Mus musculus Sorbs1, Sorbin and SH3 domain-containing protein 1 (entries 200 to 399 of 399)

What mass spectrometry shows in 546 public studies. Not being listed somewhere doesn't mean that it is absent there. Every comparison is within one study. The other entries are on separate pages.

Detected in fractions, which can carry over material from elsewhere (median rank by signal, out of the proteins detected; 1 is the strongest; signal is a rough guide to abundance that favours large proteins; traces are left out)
  cerebral cortex, synaptoneurosomes | rank 600 of 8600 (1 study)
  heart, decellularized extracellular matrix | rank 470 of 2600 (1 study)
  brown adipose tissue, mitochondria | rank 630 of 4300 (1 study)
  astrocytes, culture medium | rank 580 of 3400 (1 study)
  urinary bladder, integral membranes | rank 520 of 1800 (1 study)
  liver, extracellular matrix | rank 670 of 2800 (1 study)
  heart left ventricle, soluble fraction | rank 880 of 3800 (1 study)
  hippocampus, FACS-sorted mossy fiber synaptosomes | rank 700 of 2400 (1 study)
  hippocampus, synaptosomes | rank 990 of 4800 (3 studies, 840 to 1300)
  brain, membranes | rank 900 of 3900 (3 studies, 730 to 1000)
  kidney, nuclear extract | rank 1300 of 7200 (1 study)
  brown adipocytes, mitochondria | rank 900 of 3200 (1 study)
  cerebral cortex, synaptosomes | rank 1100 of 4800 (1 study)
  lung, nuclear extract | rank 1400 of 7400 (1 study)
  C2C12 cells, nucleus | rank 1500 of 5800 (1 study)
  brain and spinal cord, myelin | rank 1300 of 4400 (1 study)
  liver, nuclear extract | rank 1700 of 6500 (1 study)
  small intestinal epithelial cells, membranes | rank 1900 of 6400 (1 study)
  striatum, synaptosomes | rank 2100 of 7800 (1 study)

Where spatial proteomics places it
  actin-binding proteins | cortical neurons, primary neurons

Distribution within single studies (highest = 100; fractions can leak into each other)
  mesangial cells 100, glomerular endothelial cells 54, podocytes 4
  intestinal smooth muscle 100, intestinal villus 5, intestinal crypt (Paneth cell-enriched) 5
  late 1-cell embryo 100, MII oocytes 84, late 2-cell embryo 77, 4-cell embryo 67, down to morula 44
  heart 100, large intestine 69, gonadal adipose tissue 52, stomach 52, down to bone marrow 2
  sciatic nerve 100, dorsal root ganglion 62, paw skin 25, dorsal spinal cord 25

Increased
  biceps femoris muscle of young mice; voluntary wheel running vs sedentary, female mice at ZT4: 1.8-fold (n=3)
  mouse CD8 T cells activated and expanded in culture for 8 days; SGC-0946 vs DMSO: 1.7-fold (n=4)
  decellularized extracellular matrix of colon from mice; DSS colitis day 80 vs healthy: 2.7-fold (n=5)
  EpCAM+ colonic epithelial cells sorted from distal colon of C57BL/6 mice; C. rodentium-attached vs non-attached cells, wild-type infection at 6 dpi: 1.5-fold (n=3)
  corpus callosum of mice; lysolecithin lesion at 14 dpi vs no injection: 1.8-fold (n=5)
  mouse E14Tg2a embryonic stem cells; PD0325901 only (CHIR99021 withdrawn) for 3 days vs 2iL: 2.1-fold (n=3)
  kidney of C57BL/6J mice; 4 weeks vs 1 week of age: 1.6-fold (n=10)
  whole lenses of postnatal day 1 C57BL/6J mice vs whole lenses of embryonic day 15.5 C57BL/6J mice; postnatal day 1 vs embryonic day 15.5, wild type: 1.3-fold (n=3)
  whole lenses of postnatal day 30 C57BL/6J mice vs whole lenses of postnatal day 1 C57BL/6J mice; postnatal day 30 vs postnatal day 1, wild type: 1.4-fold (n=3)
  mouse embryonic fibroblast (MEF) cells; osmotic stress (sucrose 450 mosm/L, 24 h) vs control medium, both mock transfected: 3.9-fold (n=5)
  mouse embryonic fibroblast (MEF) cells; osmotic stress (sucrose 450 mosm/L, 24 h) vs control medium, both Bpgm knockdown: 6-fold (n=5)
  mouse NIH-3T3 fibroblasts; valinomycin vs vehicle: quantified only in Valinomycin (n=3)
  oocytes isolated from mouse ovaries; postnatal day 5 vs day 2: 8.7-fold (n=6)
  pancreatic islets of female mice; beta-cell Vps41 knockout vs floxed control: 1.6-fold (n=3)
  sorted blood reticulocytes of mice; Ube2h conditional knockout vs wild type: 1.9-fold (n=3)
  sorted blood reticulocytes of mice; Ube2h conditional knockout (Vav1-Cre) vs wild type: 1.9-fold (n=3)
  sorted blood reticulocytes of mice; Maea conditional knockout (Vav1-Cre) vs wild type: 2-fold (n=2)
  sorted male germ cells from mouse testis; round spermatids vs late diplotene spermatocytes: quantified only in Round spermatids (n=3)
  sciatic nerve of C57BL/6J mice; 14-week-old vs 4-week-old females: 1.7-fold (n=3)
  small intestinal crypts of young mice; dietary restriction vs ad libitum feeding: 2.2-fold (n=4)
  subcutaneous white adipose tissue of adult male C57BL/6 mice; high-fat diet vs control diet: 1.9-fold (n=6)

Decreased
  aorta arch of adult male Ldlr-/- mice; high-fat diet vs normal chow diet: 1.7-fold (n=5)
  aorta segments of adult male Apoe-/- mice; angiotensin II infusion vs saline: 2-fold (n=48)
  aorta segments of adult male Ldlr-/- mice; angiotensin II infusion vs saline: 1.9-fold (n=48)
  aorta of Ldlr-deficient mice; high-fat diet vs regular chow diet, 6 months: 2.5-fold (n=4)
  blastocysts from C57BL/6J female x PWK/PhJ male mice, cultured in vitro from 8-cell embryos vs full-grown oocytes of C57BL/6J female mice; blastocyst vs full-grown oocyte: 3.1-fold (n=2)
  single pre-implantation mouse embryos; FOXO inhibitor vs none, both under mTOR inhibitor for 5 days: 1.7-fold (n=4)
  C2C12 mouse myotubes; sorafenib vs DMSO: 2.2-fold (n=3)
  primary CD4+ T cells from mice transduced with an empty vector; CD3/CD28 activation for 24 h vs non-stimulated, empty vector: 2.8-fold (n=4)
  primary CD4+ T cells from mice transduced with an empty vector; CD3/CD28 activation for 48 h vs non-stimulated, empty vector: 1.8-fold (n=4)
  cochleae of male BALB/c mice vs cochleae of adult male BALB/c mice; neonatal vs normal-hearing adult: 3.3-fold (n=3)
  EpCAM+ colonic epithelial cells sorted from distal colon of C57BL/6 mice; wild-type C. rodentium-attached cells (6 dpi) vs uninfected: 1.6-fold (n=3)
  EpCAM+ colonic epithelial cells sorted from distal colon of C57BL/6 mice; CRM12 C. rodentium-attached cells (6 dpi) vs uninfected: 1.7-fold (n=3)
  mouse embryonic fibroblasts and early iPSC colonies during reprogramming with Yamanaka factors; day 3 vs day 0 of reprogramming, wild-type: 5.4-fold (n=3)
  mouse embryonic fibroblasts and early iPSC colonies during reprogramming with Yamanaka factors; day 3 vs day 0 of reprogramming, CYLD-deficient: 3.7-fold (n=3)
  epididymal visceral white adipose tissue of mice; 8 weeks high-fat diet vs 8 weeks regular chow: 3.2-fold (n=5)
  epididymal visceral white adipose tissue of mice; 4 weeks high-fat diet then 4 weeks chow vs 8 weeks regular chow: 4.5-fold (n=5)
  medium conditioned for 24 h by gonadal white adipose tissue adipocytes from high-fat-diet-fed mice; medium from Atg7 knockout adipocytes vs medium from wild type adipocytes, both on high-fat diet: 6.1-fold (n=4)
  immortalized bone-marrow-derived macrophages from mice; Pam3CSK4 priming then transfected Kdo2-lipid A vs untreated: quantified only in Untreated (n=3)
  immortalized bone-marrow-derived macrophages from mice; Pam3CSK4 priming then transfected lipid IVa vs untreated: quantified only in Untreated (n=3)
  intestinal epithelial cells isolated from the colon of mice; wild-type Citrobacter rodentium infection vs uninfected: 1.9-fold (n=2)
  cultured mouse keratinocytes co-cultured with dermal fibroblasts; Foxn1 overexpression vs GFP control, both in normoxia: 1.6-fold
  liver of male C57BL/6 mice; CCl4 vs olive oil control: 1.3-fold (n=3)
  lung tissue of mice; bleomycin-induced fibrosis at day 28 vs healthy day 0: 1.5-fold (n=4)
  lung tissue of mice; bleomycin vs saline, in Vcan heterozygous mice: 2.3-fold (n=3)
  lung of adult C57BL/6J mice; bleomycin (21 days) vs PBS, in wild type: 1.3-fold (n=3)
  cultured primary mouse mast cells; IL-4 and IL-33 vs untreated: 1.5-fold (n=4)
  cultured primary mouse mast cells; IgE, IL-4 and IL-33 vs untreated: 1.6-fold (n=4)
  NIH3T3 mouse fibroblast stable clones expressing human Erk1; Erk1 R84H vs wild-type Erk1, day 3: 2.9-fold (n=3)
  sorted male germ cells from mouse testis; early pachytene vs zygotene spermatocytes: 1.6-fold (n=3)

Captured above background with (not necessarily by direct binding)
  streptavidin pull-downs of biotinylated proteins from cortex of adult mice with astrocyte-specific AAV expression; astrocyte TurboID pull-down vs tdTomato control pull-down, both PBS-injected: 6.1-fold (n=3)
  streptavidin pull-downs of biotinylated proteins from cortex of adult mice with astrocyte-specific AAV expression; astrocyte TurboID pull-down vs tdTomato control pull-down, both LPS-injected: 9.7-fold (n=3)
  streptavidin pull-downs of biotinylated proteins from isolated cortical blood vessels of adult mice with astrocyte-specific AAV expression; astrocyte TurboID endfoot pull-down vs tdTomato control pull-down, both PBS-injected: 3.3-fold (n=3)
  streptavidin pull-downs from brainstem of adult mice; TH-Cre;Rosa26-TurboID biotinylated-protein pull-down vs wild-type without TurboID: 8.7-fold (n=3)
  streptavidin pull-downs of biotinylated proteins from BV-2 mouse microglia expressing TurboID alone vs streptavidin pull-downs of biotinylated proteins from untransduced BV-2 mouse microglia; TurboID-expressing cells vs untransduced cells, both with biotin and PBS: quantified only in TurboID PBS (n=3)
  streptavidin pull-downs of biotinylated proteins from mouse cortical neurons; PSD95 turboID vs no turboID: 4.1-fold (n=2)
  streptavidin pull-downs of biotinylated proteins from cultured mouse embryonic cortical neurons; Myc-BirA*-TRIM9 deltaRING pull-down vs Myc-BirA* alone: 3.7-fold (n=2)
  streptavidin pull-downs of biotinylated proteins from cultured mouse embryonic cortical neurons; Myc-BirA*-TRIM67 deltaRING pull-down vs Myc-BirA* alone: 3.5-fold (n=2)
  biotinylated proteins captured from hippocampal CA1 pyramidal neurons of mice; Homer1 intrabody-TurboID vs control TurboID: 5-fold (n=4)
  streptavidin pull-downs of biotinylated proteins from mouse im-PSC-C2 pancreatic fibroblasts; BirA*-LPP proximity labelling vs BirA* alone: quantified only in LPP bait (n=3)
  streptavidin pull-downs of biotinylated proteins from mouse im-PSC-C2 pancreatic fibroblasts; BirA*-ponsin proximity labelling vs BirA* alone: quantified only in Ponsin bait (n=3)
  streptavidin pull-downs from plantar paw skin of adult mice fed biotin water; Advillin-Cre TurboID vs Cre-negative control, both given biotin water: 2.3-fold (n=9)
  streptavidin pull-downs from somatosensory cortex of Tlx3-Cre mice (layer 5 IT neurons); PSD-targeted TurboID vs no TurboID: quantified only in Tlx3 PSD (n=2)
  streptavidin pull-downs from somatosensory cortex of Sim1-Cre mice (layer 5 PT neurons); PSD-targeted TurboID vs no TurboID: quantified only in Sim1 PSD (n=2)
  streptavidin pull-downs from sternocleidomastoid muscle of biotin-injected mice; neurofascin-155-TurboID proximity labelling vs no-TurboID control: quantified only in Nfasc-TurboID (n=2)

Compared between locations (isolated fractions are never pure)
  Mus musculus; brain capillary fraction vs whole brain lysate: 3.1-fold higher (n=4)
  Mus musculus; isolated brain endothelial cells vs full brain tissue: 7.7-fold higher (n=4)
  Mus musculus synaptic membranes; cerebellum vs hippocampus, males: 2-fold lower (n=4)
  Mus musculus; distal vs proximal colon epithelium: 2.3-fold higher (n=4)
  Mus musculus; dorsal spinal cord vs dorsal root ganglia: 2.5-fold lower (n=6)
  laser-capture microdissected regions of mouse small intestine; crypt region (Paneth cell-enriched) vs smooth muscle: 20-fold lower (n=3)
  Mus musculus nuclear extract; kidney vs liver, ZT4: 1.6-fold higher (n=3)
  heart tissue of mice; left atrium vs left ventricle: 1.6-fold lower (n=3)
  Mus musculus nuclear extract; lung vs liver, ZT10: 2.1-fold higher (n=3)
  Mus musculus; mesangial cells vs endothelial cells: 1.8-fold higher (n=5)
  Mus musculus; podocytes vs endothelial cells: 14-fold lower (n=5)
  Mus musculus; epithelial cell-enriched fraction vs whole jejunum tissue: 2.5-fold lower (n=9)

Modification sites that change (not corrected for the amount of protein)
  S1201 phosphorylation (Q62417): mouse 3T3-L1 adipocytes differentiated in culture; insulin (100 nM, 10 min) vs no insulin, in control cells: 2.8-fold higher (n=6)
  S1201 phosphorylation (Q62417): mouse 3T3-L1 adipocytes differentiated in culture; insulin (100 nM, 10 min) vs no insulin, in TNF-treated cells: 2.4-fold higher (n=4)
  S1201 phosphorylation (Q62417): mouse 3T3-L1 adipocytes differentiated in culture; insulin (100 nM, 10 min) vs no insulin, in MPQ-treated cells: 2.9-fold higher (n=4)
  S1201 phosphorylation (Q62417): mouse 3T3-L1 adipocytes differentiated in culture; insulin (100 nM, 10 min) vs no insulin, in antimycin A-treated cells: 2.3-fold higher (n=4); this study has 4 more such comparisons
  S1201 phosphorylation (Q62417): quiescent primary lung fibroblasts from mice, grown to confluence in culture; 450 mOsm/l medium vs 350 mOsm/l control, both at 37 °C: 1.4-fold lower (n=2)
  S1201 phosphorylation (Q62417): quiescent primary lung fibroblasts from mice, grown to confluence in culture; 32 °C vs 37 °C, both in 350 mOsm/l medium: 2.2-fold higher (n=2)
  S1205 phosphorylation (Q62417): mouse 3T3-L1 adipocytes differentiated in culture; insulin (100 nM, 10 min) vs no insulin, in control cells: 3.1-fold lower (n=6)
  S1205 phosphorylation (Q62417): mouse 3T3-L1 adipocytes differentiated in culture; insulin (100 nM, 10 min) vs no insulin, in dexamethasone-treated cells: 3.9-fold lower (n=4)
  S1205 phosphorylation (Q62417): mouse 3T3-L1 adipocytes differentiated in culture; insulin (100 nM, 10 min) vs no insulin, in MPQ-treated cells: 7-fold lower (n=4)
  S1205 phosphorylation (Q62417): mouse 3T3-L1 adipocytes differentiated in culture; dexamethasone vs untreated, both unstimulated: 1.6-fold higher (n=4)
  S1205 phosphorylation (Q62417): mouse Ba/F3 pro-B cells expressing JAK2; EPO vs untreated, wild-type JAK2: 2.1-fold lower (n=4)
  S1205 phosphorylation (Q62417): mouse Ba/F3 pro-B cells expressing JAK2; ruxolitinib and EPO vs EPO alone, wild-type JAK2: 2-fold higher (n=4)
  S1209 phosphorylation (Q62417): mouse 3T3-L1 adipocytes differentiated in culture; TNF vs untreated, both insulin-stimulated: 1.5-fold lower (n=4)
  S1209 phosphorylation (Q62417): mouse Ba/F3 pro-B cells expressing JAK2; JAK2 V617F vs wild-type JAK2, both untreated: 2.6-fold lower (n=4)
  S1209 phosphorylation (UID26613): mouse IB10 embryonic stem cells; 1 Gy X-rays vs unirradiated, 5 min after irradiation: 2.1-fold lower (n=6)
  S1209 phosphorylation (UID26613): mouse IB10 embryonic stem cells; 0.1 Gy X-rays vs unirradiated, 0.5 h after irradiation: 2-fold lower (n=6)
  S1209 phosphorylation (UID26613): mouse IB10 embryonic stem cells; 1 Gy X-rays vs unirradiated, 0.5 h after irradiation: 2.8-fold lower (n=6)
  S1209 phosphorylation (UID26613): mouse IB10 embryonic stem cells; 1 Gy X-rays vs unirradiated, 4 h after irradiation: 3.6-fold lower (n=6)
  S1209 phosphorylation (Q62417): mouse NMuMG mammary epithelial cells stably expressing the indicated construct; Fgfr2 lacking exon 18 overexpression vs GFP: 2-fold lower (n=4)
  S1209 phosphorylation (Q62417): mouse NMuMG mammary epithelial cells stably expressing the indicated construct; Fgfr2 lacking exon 18 vs full-length Fgfr2: 1.6-fold lower (n=4)
  S185 phosphorylation (Q62417): mouse 3T3-L1 adipocytes differentiated in culture; antimycin A vs untreated, both insulin-stimulated: 1.6-fold lower (n=4)
  S204 phosphorylation (Q62417): mouse Ba/F3 cells expressing FLT3-ITD with the insertion in the juxtamembrane domain; quizartinib (24 h) vs untreated: 2.1-fold higher (n=4)
  S246 phosphorylation (Q62417): mouse 3T3-L1 adipocytes differentiated in culture; dexamethasone vs untreated, both unstimulated: 4.8-fold higher (n=4)
  S250 phosphorylation (Q62417): 3T3-L1 adipocytes differentiated in culture from fibroblasts; BCNU and auranofin (2 h) vs untreated, both stimulated with insulin: 2.8-fold higher (n=4)
  S250 phosphorylation (Q62417): mouse 3T3-L1 adipocytes differentiated in culture; chronic insulin vs untreated, both insulin-stimulated: 1.7-fold higher (n=4)
  S250 phosphorylation (Q62417): mouse 3T3-L1 adipocytes differentiated in culture; antimycin A vs untreated, both insulin-stimulated: 2.5-fold lower (n=4)
  S254 phosphorylation (Q62417): 3T3-L1 adipocytes differentiated in culture from fibroblasts; insulin stimulation vs no insulin, both untreated: 1.9-fold higher (n=4)
  S254 phosphorylation (Q62417): mouse 3T3-L1 adipocytes differentiated in culture; insulin (100 nM, 10 min) vs no insulin, in control cells: 2.6-fold higher (n=6)
  S254 phosphorylation (Q62417): mouse 3T3-L1 adipocytes differentiated in culture; insulin (100 nM, 10 min) vs no insulin, in MPQ-treated cells: 3.6-fold higher (n=4)
  S254 phosphorylation (Q62417): mouse 3T3-L1 adipocytes differentiated in culture; insulin (100 nM, 10 min) vs no insulin, in antimycin A-treated cells: 2-fold higher (n=4)
  S254 phosphorylation (Q62417): mouse 3T3-L1 adipocytes differentiated in culture; antimycin A vs untreated, both insulin-stimulated: 1.6-fold lower (n=4)
  S254 phosphorylation (Q62417): mouse NMuMG mammary epithelial cells stably expressing the indicated construct; Fgfr2 lacking exon 18 vs full-length Fgfr2: 2.1-fold lower (n=4)
  S256 phosphorylation (Q62417): isolated pancreatic islets of mice; norepinephrine (30 min) vs untreated: 1.3-fold lower (n=3)
  S261 phosphorylation (Q62417): mouse 3T3-L1 adipocytes differentiated in culture; insulin (100 nM, 10 min) vs no insulin, in control cells: 1.8-fold higher (n=6)
  S261 phosphorylation (Q62417): mouse 3T3-L1 adipocytes differentiated in culture; insulin (100 nM, 10 min) vs no insulin, in chronic insulin-treated cells: 2.1-fold higher (n=4)
  S261 phosphorylation (Q62417): mouse 3T3-L1 adipocytes differentiated in culture; insulin (100 nM, 10 min) vs no insulin, in dexamethasone-treated cells: 3.4-fold higher (n=4)
  S261 phosphorylation (Q62417): mouse 3T3-L1 adipocytes differentiated in culture; insulin (100 nM, 10 min) vs no insulin, in MPQ-treated cells: 2.1-fold higher (n=4); this study has 3 more such comparisons
  S261 phosphorylation (Q62417): left ventricle tissue of adult mice; enalapril and metoprolol vs saline, in sham-operated mice: 1.9-fold higher (n=6)
  S270 phosphorylation (Q62417): quiescent primary lung fibroblasts from mice, grown to confluence in culture; 32 °C vs 37 °C, both in 350 mOsm/l medium: 1.6-fold lower (n=2)
  S298 phosphorylation (Q62417): quiescent primary lung fibroblasts from mice, grown to confluence in culture; 450 mOsm/l medium vs 350 mOsm/l control, both at 37 °C: 2-fold lower (n=2)
  S299 phosphorylation (Q62417): mouse 3T3-L1 adipocytes differentiated in culture; dexamethasone vs untreated, both insulin-stimulated: 1.5-fold lower (n=4)
  S299 phosphorylation (Q62417): mouse 3T3-L1 adipocytes differentiated in culture; TNF vs untreated, both insulin-stimulated: 1.6-fold lower (n=4)
  S345 phosphorylation (Q62417): mouse 3T3-L1 adipocytes differentiated in culture; chronic insulin vs untreated, both insulin-stimulated: 2.1-fold higher (n=4)
  S345 phosphorylation (Q62417): mouse 3T3-L1 adipocytes differentiated in culture; dexamethasone vs untreated, both insulin-stimulated: 2.8-fold lower (n=4)
  S345 phosphorylation (Q62417): mouse 3T3-L1 adipocytes differentiated in culture; TNF vs untreated, both insulin-stimulated: 1.7-fold lower (n=4)
  S345 phosphorylation (Q62417): mouse 3T3-L1 adipocytes differentiated in culture; dexamethasone vs untreated, both unstimulated: 2.5-fold lower (n=4)
  S395+S400+S407 phosphorylation (Q62417): cortex of 4-6 week-old mice; TrkC D240A;D242A knock-in vs wild type: 1.4-fold lower (n=4)
  S432 phosphorylation (Q62417): liver of mice; long-acting glucagon analogue vs vehicle, chow diet: 2.1-fold higher (n=4)
  S432 phosphorylation (Q62417): mouse NMuMG mammary epithelial cells stably expressing the indicated construct; Fgfr2 lacking exon 18 overexpression vs GFP: 3-fold lower (n=4)
  S432 phosphorylation (Q62417): mouse NMuMG mammary epithelial cells stably expressing the indicated construct; Fgfr2 lacking exon 18 vs full-length Fgfr2: 2.1-fold lower (n=4)
  S441 phosphorylation (Q62417): mouse 3T3-L1 adipocytes differentiated in culture; insulin (100 nM, 10 min) vs no insulin, in control cells: 1.7-fold higher (n=6)
  S441 phosphorylation (Q62417): mouse 3T3-L1 adipocytes differentiated in culture; insulin (100 nM, 10 min) vs no insulin, in MPQ-treated cells: 1.7-fold higher (n=4)
  S441 phosphorylation (Q62417): mouse 3T3-L1 adipocytes differentiated in culture; dexamethasone vs untreated, both insulin-stimulated: 1.5-fold lower (n=4)
  S54 phosphorylation (Q62417): quiescent primary lung fibroblasts from mice, grown to confluence in culture; 450 mOsm/l medium vs 350 mOsm/l control, both at 37 °C: 1.3-fold lower (n=2)
  S55 phosphorylation (Q62417): mouse 3T3-L1 adipocytes differentiated in culture; chronic insulin vs untreated, both insulin-stimulated: 2.8-fold higher (n=4)
  S55 phosphorylation (Q62417): mouse 3T3-L1 adipocytes differentiated in culture; dexamethasone vs untreated, both unstimulated: 2.4-fold higher (n=4)
  S55 phosphorylation (Q62417): mouse Ba/F3 pro-B cells expressing JAK2; EPO vs untreated, wild-type JAK2: 3-fold lower (n=4)
  S55 phosphorylation (Q62417): mouse Ba/F3 pro-B cells expressing JAK2; ruxolitinib and EPO vs EPO alone, wild-type JAK2: 2.5-fold higher (n=4)
  S55 phosphorylation (Q62417): mouse mammary tumour cells with a conditional p38a (Mapk14) allele, SILAC-labelled cultures, phosphopeptide-enriched; p38a deletion (4-hydroxytamoxifen) vs ethanol vehicle: 1.9-fold higher (n=7)
  S554 phosphorylation (Q62417): cultured hippocampal neurons from mouse embryos (DIV21); high KCl (56 mM, 5 min) vs low KCl (5.6 mM, 5 min): 1.5-fold lower (n=4)
  S576 phosphorylation (Q62417): cultured hippocampal neurons from mouse embryos (DIV21); high KCl (56 mM, 5 min) vs low KCl (5.6 mM, 5 min): 1.7-fold lower (n=4)
  S58 phosphorylation (Q62417): 3T3-L1 adipocytes differentiated in culture from fibroblasts; BCNU and auranofin (2 h) vs untreated, both stimulated with insulin: 1.6-fold higher (n=4)
  S58 phosphorylation (Q62417): mouse 3T3-L1 adipocytes differentiated in culture; chronic insulin vs untreated, both unstimulated: 2-fold higher (n=4)
  S58 phosphorylation (Q62417): hearts of 15-week-old male FVB mice; ErbB2 knock-in with ERRα knockout vs wild type: 2-fold lower (n=5)
  S58 phosphorylation (Q62417): mouse mammary tumour cells with a conditional p38a (Mapk14) allele, SILAC-labelled cultures, phosphopeptide-enriched; p38a deletion (4-hydroxytamoxifen) vs ethanol vehicle: 1.9-fold higher (n=7)
  S62 phosphorylation (Q62417): mouse 3T3-L1 adipocytes differentiated in culture; insulin (100 nM, 10 min) vs no insulin, in control cells: 1.8-fold higher (n=6)
  S62 phosphorylation (Q62417): ULK1/ULK2 double knockout mouse embryonic fibroblasts; human ULK1 re-expression vs vector control, both starved in HBSS: 1.8-fold lower (n=5)
  S62 phosphorylation (Q62417): liver of adult male fasted mice with inducible hepatocyte-specific Lkb1 deletion or Cre-negative Lkb1 flox littermate controls; hepatocyte Lkb1 knockout vs wild type, fasted: quantified only in WT fasted (n=4)
  S62 phosphorylation (Q62417): liver of mice; long-acting glucagon analogue vs vehicle, chow diet: 1.8-fold lower (n=4)
  S62 phosphorylation (Q62417): quiescent primary lung fibroblasts from mice, grown to confluence in culture; 450 mOsm/l medium vs 350 mOsm/l control, both at 37 °C: 1.5-fold lower (n=2)
  S62 phosphorylation (Q62417): quiescent primary lung fibroblasts from mice, grown to confluence in culture; 32 °C vs 37 °C, both in 350 mOsm/l medium: 1.4-fold lower (n=2)
  S67 phosphorylation (Q62417): mouse 3T3-L1 adipocytes differentiated in culture; insulin (100 nM, 10 min) vs no insulin, in MPQ-treated cells: 3.2-fold higher (n=4)
  S707 phosphorylation (Q62417): cultured hippocampal neurons from mouse embryos (DIV21); high KCl (56 mM, 5 min) vs low KCl (5.6 mM, 5 min): 1.6-fold lower (n=4)
  S722 phosphorylation (Q62417): cultured hippocampal neurons from mouse embryos (DIV21); high KCl (56 mM, 5 min) vs low KCl (5.6 mM, 5 min): 1.5-fold lower (n=4)
  S794 phosphorylation (Q62417): cortex of 4-6 week-old mice; TrkC D240A;D242A knock-in vs wild type: 1.4-fold lower (n=4)
  S838 phosphorylation (Q62417): cortex of 4-6 week-old mice; TrkC D240A;D242A knock-in vs wild type: 1.3-fold higher (n=4)
  S96 phosphorylation (Q62417): 3T3-L1 adipocytes differentiated in culture from fibroblasts; insulin stimulation vs no insulin, both untreated: 3.4-fold higher (n=4)
  S96 phosphorylation (Q62417): mouse 3T3-L1 adipocytes differentiated in culture; insulin (100 nM, 10 min) vs no insulin, in control cells: 3-fold higher (n=6)
  S96 phosphorylation (Q62417): mouse 3T3-L1 adipocytes differentiated in culture; insulin (100 nM, 10 min) vs no insulin, in dexamethasone-treated cells: 10-fold higher (n=4)
  S96 phosphorylation (Q62417): mouse embryonic stem cells grown in SILAC medium; etoposide (0.5 µM, 4 h) vs untreated: 3.6-fold lower (n=2)
  S96 phosphorylation (Q62417): cultured hippocampal neurons from mouse embryos (DIV21); high KCl (56 mM, 5 min) vs low KCl (5.6 mM, 5 min): 1.5-fold lower (n=4)
  S96 phosphorylation (Q62417): quiescent primary lung fibroblasts from mice, grown to confluence in culture; 450 mOsm/l medium vs 350 mOsm/l control, both at 37 °C: 1.4-fold lower (n=2)
  T1207 phosphorylation (Q62417): mouse 3T3-L1 adipocytes differentiated in culture; insulin (100 nM, 10 min) vs no insulin, in control cells: 5.3-fold lower (n=6)
  T1207 phosphorylation (Q62417): mouse 3T3-L1 adipocytes differentiated in culture; insulin (100 nM, 10 min) vs no insulin, in dexamethasone-treated cells: 4.3-fold lower (n=4)
  T1207 phosphorylation (Q62417): mouse 3T3-L1 adipocytes differentiated in culture; insulin (100 nM, 10 min) vs no insulin, in TNF-treated cells: 5.3-fold lower (n=4)
  T1207 phosphorylation (Q62417): mouse 3T3-L1 adipocytes differentiated in culture; insulin (100 nM, 10 min) vs no insulin, in MPQ-treated cells: 6.2-fold lower (n=4); this study has 2 more such comparisons
  T51 phosphorylation (Q62417): mouse 3T3-L1 adipocytes differentiated in culture; LY2090314 (100 nM, 20 min) vs DMSO: 6.2-fold lower (n=4)
  T51 phosphorylation (Q62417): mouse 3T3-L1 adipocytes differentiated in culture; insulin (100 nM, 10 min) vs no insulin, in control cells: 2.3-fold lower (n=6)
  T51 phosphorylation (Q62417): mouse 3T3-L1 adipocytes differentiated in culture; insulin (100 nM, 10 min) vs no insulin, in TNF-treated cells: 8.2-fold lower (n=4)
  T51 phosphorylation (Q62417): mouse 3T3-L1 adipocytes differentiated in culture; chronic insulin vs untreated, both insulin-stimulated: 7.1-fold higher (n=4); this study has 2 more such comparisons
  T51 phosphorylation (Q62417): mouse Ba/F3 pro-B cells expressing JAK2; JAK2 V617F vs wild-type JAK2, both untreated: quantified only in WT untreated (n=4)
  T51 phosphorylation (Q62417): mouse Ba/F3 pro-B cells expressing JAK2; EPO vs untreated, wild-type JAK2: quantified only in WT untreated (n=4)
  T51 phosphorylation (Q62417): mouse Ba/F3 pro-B cells expressing JAK2; ruxolitinib and EPO vs EPO alone, wild-type JAK2: quantified only in WT RUX+EPO (n=4)
  T51 phosphorylation (Q62417): hearts of 15-week-old male FVB mice; ErbB2 knock-in with ERRα knockout vs wild type: 2.4-fold lower (n=5)
  Y1193 phosphorylation (Q62417): mouse 3T3-L1 adipocytes differentiated in culture; insulin (100 nM, 10 min) vs no insulin, in MPQ-treated cells: 2.6-fold higher (n=4)
  Y1193 phosphotyrosine (Q62417): mouse NMuMG mammary epithelial cells stably expressing the indicated construct; Fgfr2 lacking exon 18 vs full-length Fgfr2: 2-fold lower (n=3)
  Y1198 phosphotyrosine (Q62417): mouse NMuMG mammary epithelial cells stably expressing the indicated construct; Fgfr2 lacking exon 18 vs full-length Fgfr2: 3.1-fold lower (n=3)
  Y325 phosphotyrosine (Q62417): mouse NMuMG mammary epithelial cells stably expressing the indicated construct; Fgfr2 lacking exon 18 vs full-length Fgfr2: 5.2-fold lower (n=3)